# Cytosolic proteome of Bacillus subtilis 168 after subtilin-induced IsaA production versus uninduced cells

Bacillus subtilis 168 carrying the subtilin-responsive spaRK regulators and plasmid pRAG3::isaA was induced with 1% subtilin-containing culture supernatant for 2 h. The plasmid directs secretion of the Staphylococcus aureus antigen IsaA through the Sec pathway, and high-level secretion can stress the cell envelope. Uninduced cultures received no subtilin. The soluble cytosolic fraction was compared.

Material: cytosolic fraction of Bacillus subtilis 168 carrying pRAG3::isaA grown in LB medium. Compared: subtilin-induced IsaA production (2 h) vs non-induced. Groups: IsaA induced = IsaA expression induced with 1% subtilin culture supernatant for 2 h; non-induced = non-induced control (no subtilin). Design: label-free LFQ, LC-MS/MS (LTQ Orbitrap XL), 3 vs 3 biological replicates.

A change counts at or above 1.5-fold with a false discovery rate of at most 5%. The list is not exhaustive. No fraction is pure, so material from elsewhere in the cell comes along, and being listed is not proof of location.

Of 814 proteins compared, 35 were higher and 42 lower in “IsaA induced” than in “non-induced”.

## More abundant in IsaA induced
Gene name	Accession	Protein	Fold
htrB	Q9R9I1	Serine protease Do-like HtrB	2.2×

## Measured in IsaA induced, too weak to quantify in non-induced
Gene	Accession	Protein	Replicates detected
liaH	O32201	Protein LiaH	3/3
yvcR	O06980	Uncharacterized ABC transporter ATP-binding protein YvcR	3/3
wapA	Q07833	tRNA nuclease WapA	3/3
rsmA	P37468	Ribosomal RNA small subunit methyltransferase A	3/3
ydgI	P96707	Putative NAD(P)H nitroreductase YdgI	3/3
mtnN	O32028	5'-methylthioadenosine/S-adenosylhomocysteine nucleosidase	3/3
rbsC	P36948	Ribose import permease protein RbsC	3/3
yqgV	P54499	UPF0045 protein YqgV	3/3
bglA	P42973	Aryl-phospho-beta-D-glucosidase BglA	3/3
swrC	O31501	Swarming motility protein SwrC	3/3
ykuP	O34589	Probable flavodoxin 2	3/3
purU	O34990	Formyltetrahydrofolate deformylase	3/3
immR	P96631	HTH-type transcriptional regulator ImmR	3/3
iscS1	O34599	Putative cysteine desulfurase IscS 1	3/3
polA	O34996	DNA polymerase I	3/3
thiM	P39593	Hydroxyethylthiazole kinase	3/3
yydB	Q45600	Uncharacterized metallophosphoesterase-like protein YydB	3/3
pcrA	O34580	ATP-dependent DNA helicase PcrA	3/3
ymcA	O31779	Uncharacterized protein YmcA	3/3
glcD	P94535	Glycolate oxidase subunit GlcD	3/3
nfo	P54476	Probable endonuclease 4	3/3
mecA	P37958	Adapter protein MecA 1	3/3
aroB	P31102	3-dehydroquinate synthase	3/3
yokF	O32001	SPbeta prophage-derived endonuclease YokF	3/3
adeC	P39761	Adenine deaminase	3/3
purT	P39771	Formate-dependent phosphoribosylglycinamide formyltransferase	3/3
khpB	Q01620	RNA-binding protein KhpB	3/3
guaC	O05269	GMP reductase	3/3
yojK	O31853	Uncharacterized UDP-glucosyltransferase YojK	3/3
truB	P32732	tRNA pseudouridine synthase B	3/3
yrbC	P94447	Probable transcriptional regulatory protein YrbC	3/3
ylxF	P23454	FlaA locus 22.9 kDa protein	3/3
zur	P54479	Zinc-specific metallo-regulatory protein	3/3
yvbJ	O32247	Uncharacterized membrane protein YvbJ	3/3

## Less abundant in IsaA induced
Gene name	Protein id	Protein	Fold
acoC	O31550	Dihydrolipoyllysine-residue acetyltransferase component of acetoin cleaving system	3×
acoA	O31404	Acetoin:2,6-dichlorophenolindophenol oxidoreductase subunit alpha	2.7×
rocB	P39635	Protein RocB	2.7×
acoB	O34591	Acetoin:2,6-dichlorophenolindophenol oxidoreductase subunit beta	2.4×
leuC	P80858	3-isopropylmalate dehydratase large subunit	1.9×

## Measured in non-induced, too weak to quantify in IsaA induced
Gene name	Protein id	Protein name	Replicates detected
gltA	P39812	Glutamate synthase [NADPH] large chain	3/3
melA	O34645	Alpha-galactosidase	3/3
tdh	O31776	L-threonine 3-dehydrogenase	3/3
acoL	O34324	Dihydrolipoyl dehydrogenase	3/3
ctc	P14194	General stress protein Ctc	3/3
rpmI	P55874	Large ribosomal subunit protein bL35	3/3
gltB	O34399	Glutamate synthase [NADPH] small chain	3/3
fadE	O32176	Probable acyl-CoA dehydrogenase	3/3
yydD	Q45598	Uncharacterized protein YydD	3/3
ykrA	Q45494	Putative phosphatase YkrA	3/3
yvbK	O32248	Uncharacterized N-acetyltransferase YvbK	3/3
aroH	P19080	Chorismate mutase AroH	3/3
yhcX	P54608	Probable hydrolase YhcX	3/3
iolU	O05265	scyllo-inositol 2-dehydrogenase (NADP(+)) IolU	3/3
ytwF	O32072	Putative sulfurtransferase YtwF	3/3
ywnH	P71043	Putative phosphinothricin acetyltransferase YwnH	3/3
comA	P14204	Transcriptional regulatory protein ComA	3/3
yjiC	O34539	NDP-glycosyltransferase YjiC	3/3
flgL	P96501	Flagellar hook-associated protein 3	3/3
cspR	O31590	Putative tRNA (cytidine(34)-2'-O)-methyltransferase	3/3
yhcW	P54607	Putative phosphatase YhcW	3/3
ypsC	P50840	Putative RNA methyltransferase YpsC	3/3
ywlG	P39157	UPF0340 protein YwlG	3/3
msmX	P94360	Oligosaccharides import ATP-binding protein MsmX	3/3
yfmR	O06476	Uncharacterized ABC transporter ATP-binding protein YfmR	3/3
mtnE	O31665	L-glutamine--4-(methylsulfanyl)-2-oxobutanoate aminotransferase	3/3
yuxL	P39839	Uncharacterized peptidase YuxL	3/3
flgK	P39810	Flagellar hook-associated protein 1	3/3
yvrC	O34805	Uncharacterized ABC transporter substrate-binding lipoprotein YvrC	3/3
bsaA	P52035	Glutathione peroxidase homolog BsaA	3/3
yclQ	P94421	Petrobactin-binding protein YclQ	3/3
yabD	P37545	Uncharacterized metal-dependent hydrolase YabD	3/3
uvrA	O34863	UvrABC system protein A	3/3
bshC	P55342	Putative cysteine ligase BshC	3/3
scmK	P54950	N-acetyl-S-(2-succino)cysteine monooxygenase	3/3
yrhD	O05396	Uncharacterized protein YrhD	3/3
tagV	P96499	Polyisoprenyl-teichoic acid--peptidoglycan teichoic acid transferase TagV	3/3

HtrB, a membrane quality-control protease induced by secretion stress, rises, and LiaH is detected only in induced cells. LiaH belongs to the envelope-stress response that lantibiotics trigger, so subtilin itself, and not only IsaA secretion, probably contributes to the changes. Acetoin catabolism enzymes (AcoA, AcoB, AcoC, AcoL) fall.